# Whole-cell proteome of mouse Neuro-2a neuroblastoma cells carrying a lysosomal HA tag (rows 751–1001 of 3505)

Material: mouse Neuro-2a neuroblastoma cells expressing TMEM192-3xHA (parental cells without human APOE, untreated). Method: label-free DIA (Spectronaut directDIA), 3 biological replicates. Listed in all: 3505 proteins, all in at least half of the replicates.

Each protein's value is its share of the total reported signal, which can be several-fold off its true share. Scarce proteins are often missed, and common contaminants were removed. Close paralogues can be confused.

Transcription elongation regulator 1 (Tcerg1): 0.015%; RNA-binding protein 25 (Rbm25): 0.015%; Casein kinase II subunit beta (Csnk2b): 0.015%; Major vault protein (Mvp): 0.015%; Protein CDV3 (Cdv3): 0.015%; Coactosin-like protein (Cotl1): 0.015%; Microtubule-associated protein RP/EB family member 1 (Mapre1): 0.015%; RNA-binding protein 39 (Rbm39): 0.015%; Vesicle-trafficking protein SEC22b (Sec22b): 0.015%; U6 snRNA-associated Sm-like protein LSm4 (Lsm4): 0.015%; Proteasome activator complex subunit 1 (Psme1): 0.015%; Small ubiquitin-related modifier 3 (Sumo3): 0.015%; Methionine--tRNA ligase, cytoplasmic (Mars1): 0.015%; Glycylpeptide N-tetradecanoyltransferase 1 (Nmt1): 0.015%.
Drebrin-like protein (Dbnl): 0.015%; Ubiquitin-associated protein 2-like (Ubap2l): 0.015%; Dynamin-1-like protein (Dnm1l): 0.015%; Tyrosine-protein kinase BAZ1B (Baz1b): 0.015%; Signal recognition particle subunit SRP68 (Srp68): 0.015%; Complement component 1 Q subcomponent-binding protein, mitochondrial (C1qbp): 0.015%; Activated RNA polymerase II transcriptional coactivator p15 (Sub1): 0.015%; Small ribosomal subunit protein eS27 (Rps27): 0.015%; Transaldolase (Taldo1): 0.015%; Actin-related protein 2/3 complex subunit 3 (Arpc3): 0.015%; Mitotic checkpoint protein BUB3 (Bub3): 0.015%; Large proline-rich protein BAG6 (Bag6): 0.014%; Proteasome subunit beta type-7 (Psmb7): 0.014%; Nucleolar protein 16 (Nop16): 0.014%.
Exosome RNA helicase MTR4 (Mtrex): 0.014%; Ubiquitin-conjugating enzyme E2 K (Ube2k): 0.014%; Membrane-associated progesterone receptor component 1 (Pgrmc1): 0.014%; LRP chaperone MESD (Mesd): 0.014%; Tubulin--tyrosine ligase-like protein 12 (Ttll12): 0.014%; Mitochondrial-processing peptidase subunit alpha (Pmpca): 0.014%; Dolichyl-diphosphooligosaccharide--protein glycosyltransferase subunit 2 (Rpn2): 0.014%; Paraspeckle component 1 (Pspc1): 0.014%; Tubulin polymerization-promoting protein family member 3 (Tppp3): 0.014%; Eukaryotic translation initiation factor 3 subunit H (Eif3h): 0.014%; Cell cycle and apoptosis regulator protein 2 (Ccar2): 0.014%; Leucine-rich repeat-containing protein 47 (Lrrc47): 0.014%; Serine/arginine-rich splicing factor 10 (Srsf10): 0.014%; Bifunctional phosphoribosylaminoimidazole carboxylase/phosphoribosylaminoimidazole succinocarboxamide synthetase (Paics): 0.014%.
Endoplasmic reticulum resident protein 44 (Erp44): 0.014%; Rho guanine nucleotide exchange factor 28 (Arhgef28): 0.014%; Aldehyde dehydrogenase, mitochondrial (Aldh2): 0.014%; Casein kinase II subunit alpha (Csnk2a1): 0.014%; Golgi-associated plant pathogenesis-related protein 1 (Glipr2): 0.014%; DNA damage-binding protein 1 (Ddb1): 0.014%; Microtubule-associated protein 1 light chain 3 beta (Map1lc3b): 0.014%; Vacuolar protein sorting-associated protein 35 (Vps35): 0.014%; Lanosterol synthase (Lss): 0.014%; Ubiquitin carboxyl-terminal hydrolase 14 (Usp14): 0.014%; Dynactin subunit 1 (Dctn1): 0.014%; Stomatin-like protein 2, mitochondrial (Stoml2): 0.014%; Calcium/calmodulin-dependent protein kinase type II subunit delta (Camk2d): 0.014%; eIF5-mimic protein 1 (Bzw2): 0.014%.
Epoxide hydrolase 1 (Ephx1): 0.014%; Cytoskeleton-associated protein 5 (Ckap5): 0.014%; Protein kinase C and casein kinase substrate in neurons protein 2 (Pacsin2): 0.014%; Dynamin-1 (Dnm1): 0.014%; Threonine--tRNA ligase 1, cytoplasmic (Tars1): 0.014%; Acyl-coenzyme A thioesterase 2, mitochondrial (Acot2): 0.014%; Sorting nexin-6 (Snx6): 0.014%; Eukaryotic translation initiation factor 3 subunit K (Eif3k): 0.014%; PHD finger-like domain-containing protein 5A (Phf5a): 0.014%; Glutamate--cysteine ligase regulatory subunit (Gclm): 0.014%; Emerin (Emd): 0.013%; Elongation factor Ts, mitochondrial (Tsfm): 0.013%; Aldehyde dehydrogenase family 16 member A1 (Aldh16a1): 0.013%; 26S proteasome non-ATPase regulatory subunit 4 (Psmd4): 0.013%.
Short-chain specific acyl-CoA dehydrogenase, mitochondrial (Acads): 0.013%; Eukaryotic translation initiation factor 6 (Eif6): 0.013%; Cleavage stimulation factor subunit 2 (Cstf2): 0.013%; Myristoylated alanine-rich C-kinase substrate (Marcks): 0.013%; Progranulin (Grn): 0.013%; Actin-related protein 2 (Actr2): 0.013%; Large ribosomal subunit protein uL18m (Mrpl18): 0.013%; ATP-dependent Clp protease proteolytic subunit, mitochondrial (Clpp): 0.013%; Thioredoxin reductase 1, cytoplasmic (Txnrd1): 0.013%; Galactokinase (Galk1): 0.013%; pre-rRNA 2'-O-ribose RNA methyltransferase FTSJ3 (Ftsj3): 0.013%; Translocon-associated protein subunit alpha (Ssr1): 0.013%; Rab GDP dissociation inhibitor alpha (Gdi1): 0.013%; Multifunctional protein CAD (Cad): 0.013%.
ATP-binding cassette sub-family F member 2 (Abcf2): 0.013%; 26S proteasome regulatory subunit 8 (Psmc5): 0.013%; Protein disulfide isomerase Creld2 (Creld2): 0.013%; Synaptosomal-associated protein 25 (Snap25): 0.013%; V-type proton ATPase 116 kDa subunit a 1 (Atp6v0a1): 0.013%; 26S proteasome regulatory subunit 6B (Psmc4): 0.013%; Annexin A5 (Anxa5): 0.013%; Plasma membrane calcium-transporting ATPase 1 (Atp2b1): 0.013%; Calponin-3 (Cnn3): 0.013%; Cytochrome b-c1 complex subunit 7 (Uqcrb): 0.013%; Protein FAM136A (Fam136a): 0.013%; Structural maintenance of chromosomes protein 2 (Smc2): 0.013%; Protein SGT1 homolog (Sugt1): 0.013%; Syntaxin-12 (Stx12): 0.013%.
Small nuclear ribonucleoprotein F (Snrpf): 0.013%; Thioredoxin-related transmembrane protein 1 (Tmx1): 0.013%; TP53-binding protein 1 (Tp53bp1): 0.013%; Nuclear transport factor 2 (Nutf2): 0.013%; Thioredoxin-like protein 1 (Txnl1): 0.013%; Histone deacetylase 1 (Hdac1): 0.013%; Histidine--tRNA ligase, cytoplasmic (Hars1): 0.013%; Anamorsin (Ciapin1): 0.013%; Extended synaptotagmin-1 (Esyt1): 0.013%; Pericentriolar material 1 protein (Pcm1): 0.013%; Proteasome subunit alpha type-3 (Psma3): 0.013%; Afadin (Afdn): 0.013%; DnaJ homolog subfamily A member 3, mitochondrial (Dnaja3): 0.012%; ATP-dependent RNA helicase DDX18 (Ddx18): 0.012%.
Chloride intracellular channel protein 4 (Clic4): 0.012%; Long-chain-fatty-acid--CoA ligase 1 (Acsl1): 0.012%; Serine/threonine-protein phosphatase PP1-alpha catalytic subunit (Ppp1ca): 0.012%; DnaJ homolog subfamily A member 2 (Dnaja2): 0.012%; Tubulin-specific chaperone A (Tbca): 0.012%; Nuclear pore complex protein Nup214 (Nup214): 0.012%; Myosin light chain 6B (Myl6b): 0.012%; Ubiquitin-conjugating enzyme E2 L3 (Ube2l3): 0.012%; Eukaryotic translation initiation factor 4 gamma 2 (Eif4g2): 0.012%; NAD(P) transhydrogenase, mitochondrial (Nnt): 0.012%; Sorting and assembly machinery component 50 homolog (Samm50): 0.012%; Eukaryotic translation initiation factor 1 (Eif1): 0.012%; Adenylate kinase isoenzyme 1 (Ak1): 0.012%; Putative hydrolase DDAH2 (Ddah2): 0.012%.
26S proteasome non-ATPase regulatory subunit 6 (Psmd6): 0.012%; Low molecular weight phosphotyrosine protein phosphatase (Acp1): 0.012%; Y-box-binding protein 3 (Ybx3): 0.012%; MYG1 exonuclease (Myg1): 0.012%; Serine protease HTRA2, mitochondrial (Htra2): 0.012%; Ectonucleotide pyrophosphatase/phosphodiesterase family member 3 (Enpp3): 0.012%; 26S proteasome non-ATPase regulatory subunit 13 (Psmd13): 0.012%; 6-phosphogluconolactonase (Pgls): 0.012%; Platelet-activating factor acetylhydrolase IB subunit beta (Pafah1b1): 0.012%; La-related protein 4 (Larp4): 0.012%; Thioredoxin domain-containing protein 12 (Txndc12): 0.012%; SWI/SNF complex subunit SMARCC2 (Smarcc2): 0.012%; N(G),N(G)-dimethylarginine dimethylaminohydrolase 1 (Ddah1): 0.012%; Protein RRP5 homolog (Pdcd11): 0.012%.
Ribosome biogenesis protein BOP1 (Bop1): 0.012%; Protein PRRC2C (Prrc2c): 0.012%; Protein ERGIC-53 (Lman1): 0.012%; Endoplasmic reticulum transmembrane helix translocase (Atp13a1): 0.012%; Neudesin (Nenf): 0.012%; Centrosomal protein of 170 kDa (Cep170): 0.012%; Serine/arginine-rich splicing factor 5 (Srsf5): 0.012%; AP-2 complex subunit alpha-1 (Ap2a1): 0.012%; Cysteine--tRNA ligase, cytoplasmic (Cars1): 0.012%; Rho guanine nucleotide exchange factor 2 (Arhgef2): 0.011%; Clathrin light chain B (Cltb): 0.011%; Adenylosuccinate lyase (Adsl): 0.011%; F-actin-capping protein subunit alpha-1 (Capza1): 0.011%; Heme-binding protein 1 (Hebp1): 0.011%.
Carnitine O-palmitoyltransferase 2, mitochondrial (Cpt2): 0.011%; Branched-chain-amino-acid aminotransferase, cytosolic (Bcat1): 0.011%; Transcription factor A, mitochondrial (Tfam): 0.011%; Cholesin (Chlsn): 0.011%; H/ACA ribonucleoprotein complex subunit DKC1 (Dkc1): 0.011%; Nuclear autoantigenic sperm protein (Nasp): 0.011%; Heat shock protein beta-8 (Hspb8): 0.011%; FAS-associated factor 2 (Faf2): 0.011%; Peptidyl-prolyl cis-trans isomerase FKBP8 (Fkbp8): 0.011%; Arginine and glutamate-rich protein 1 (Arglu1): 0.011%; Metastasis-associated protein MTA2 (Mta2): 0.011%; Isocitrate dehydrogenase [NAD] subunit gamma 1, mitochondrial (Idh3g): 0.011%; Succinate--CoA ligase [ADP-forming] subunit beta, mitochondrial (Sucla2): 0.011%; ADP-ribosylation factor 5 (Arf5): 0.011%.
Chromobox protein homolog 1 (Cbx1): 0.011%; Serine/threonine-protein kinase VRK1 (Vrk1): 0.011%; Programmed cell death protein 5 (Pdcd5): 0.011%; U3 small nucleolar RNA-associated protein 18 homolog (Utp18): 0.011%; Ribosome production factor 2 homolog (Rpf2): 0.011%; Actin-related protein 2/3 complex subunit 5 (Arpc5): 0.011%; ADP-ribosylation factor-like protein 8A (Arl8a): 0.011%; Pituitary tumor-transforming gene 1 protein-interacting protein (Pttg1ip): 0.011%; Protein Red (Ik): 0.011%; Microtubule-associated protein tau (Mapt): 0.011%; AP-2 complex subunit beta (Ap2b1): 0.011%; NEDD8-conjugating enzyme Ubc12 (Ube2m): 0.011%; Ras-related protein Ral-A (Rala): 0.011%; Actin, cytoplasmic 2 (Actg1): 0.01%.
SWI/SNF-related matrix-associated actin-dependent regulator of chromatin subfamily E member 1 (Smarce1): 0.01%; Thimet oligopeptidase (Thop1): 0.01%; Paralemmin-1 (Palm): 0.01%; Glutaredoxin-related protein 5, mitochondrial (Glrx5): 0.01%; Guanine nucleotide-binding protein G(o) subunit alpha (Gnao1): 0.01%; Procollagen-lysine,2-oxoglutarate 5-dioxygenase 1 (Plod1): 0.01%; Ras-related protein Rab-3C (Rab3c): 0.01%; Tudor and KH domain-containing protein (Tdrkh): 0.01%; Programmed cell death 6-interacting protein (Pdcd6ip): 0.01%; Sister chromatid cohesion protein PDS5 homolog B (Pds5b): 0.01%; Ras-related protein Rab-2A (Rab2a): 0.01%; Deoxyuridine 5'-triphosphate nucleotidohydrolase (Dut): 0.01%; A-kinase anchor protein 8 (Akap8): 0.01%; Structural maintenance of chromosomes protein 4 (Smc4): 0.01%.
Signal recognition particle receptor subunit beta (Srprb): 0.01%; Integrin alpha-6 (Itga6): 0.01%; Cell growth-regulating nucleolar protein (Lyar): 0.01%; Luc7-like protein 3 (Luc7l3): 0.01%; Acyl-coenzyme A thioesterase 9, mitochondrial (Acot9): 0.01%; Prefoldin subunit 3 (Vbp1): 0.01%; Splicing factor 3A subunit 2 (Sf3a2): 0.01%; Probable rRNA-processing protein EBP2 (Ebna1bp2): 0.01%; Suppressor of SWI4 1 homolog (Ppan): 0.01%; RNA transcription, translation and transport factor protein (RTRAF): 0.01%; Chromatin target of PRMT1 protein (Chtop): 0.01%; Prefoldin subunit 5 (Pfdn5): 0.01%; ATPase family AAA domain-containing protein 2 (Atad2): 0.01%; AP-2 complex subunit alpha-2 (Ap2a2): 0.0099%.
Actin-like protein 6A (Actl6a): 0.0099%; Phosphoserine phosphatase (Psph): 0.0099%; Cytochrome b-c1 complex subunit 6, mitochondrial (Uqcrh): 0.0098%; Parathymosin (Ptms): 0.0098%; GTP:AMP phosphotransferase AK3, mitochondrial (Ak3): 0.0097%; GMP synthase [glutamine-hydrolyzing] (Gmps): 0.0097%; Golgi apparatus protein 1 (Glg1): 0.0097%; Kinesin-like protein KIFC1 (Kifc1): 0.0096%; DnaJ homolog subfamily C member 8 (Dnajc8): 0.0096%; Transcription factor BTF3 (Btf3): 0.0096%; Small nuclear ribonucleoprotein Sm D1 (Snrpd1): 0.0096%; Coatomer subunit delta (Arcn1): 0.0096%; Heme oxygenase 2 (Hmox2): 0.0096%; Interleukin enhancer-binding factor 2 (Ilf2): 0.0096%.
Ras-related protein Rab-5C (Rab5c): 0.0095%; U5 small nuclear ribonucleoprotein 40 kDa protein (Snrnp40): 0.0095%; Transferrin receptor protein 1 (Tfrc): 0.0095%; NADPH:adrenodoxin oxidoreductase, mitochondrial (Fdxr): 0.0095%; Small ribosomal subunit protein mS34 (Mrps34): 0.0095%; Leukotriene A-4 hydrolase (Lta4h): 0.0095%; DBIRD complex subunit ZNF326 (Znf326): 0.0094%; Hsp90 co-chaperone Cdc37 (Cdc37): 0.0094%; SWI/SNF-related matrix-associated actin-dependent regulator of chromatin subfamily D member 1 (Smarcd1): 0.0094%; Peptidyl-prolyl cis-trans isomerase FKBP5 (Fkbp5): 0.0094%; Glutathione reductase, mitochondrial (Gsr): 0.0093%; Small ribosomal subunit protein mS22 (Mrps22): 0.0093%; General transcription factor II-I (Gtf2i): 0.0093%; WW domain-binding protein 11 (Wbp11): 0.0093%.
Ribose-phosphate pyrophosphokinase 1 (Prps1): 0.0093%; U6 snRNA-associated Sm-like protein LSm3 (Lsm3): 0.0093%; U2 small nuclear ribonucleoprotein B'' (Snrpb2): 0.0093%; 26S proteasome non-ATPase regulatory subunit 7 (Psmd7): 0.0092%; Plexin-B2 (Plxnb2): 0.0092%; Proteasome activator complex subunit 2 (Psme2): 0.0092%; Ribosomal RNA processing protein 1 homolog B (Rrp1b): 0.0091%; 3-mercaptopyruvate sulfurtransferase (Mpst): 0.0091%; Endothelial differentiation-related factor 1 (Edf1): 0.0091%; V-type proton ATPase subunit G 1 (Atp6v1g1): 0.0091%; V-type proton ATPase subunit d 1 (Atp6v0d1): 0.009%; Syntaxin-binding protein 1 (Stxbp1): 0.009%; La-related protein 7 (Larp7): 0.009%.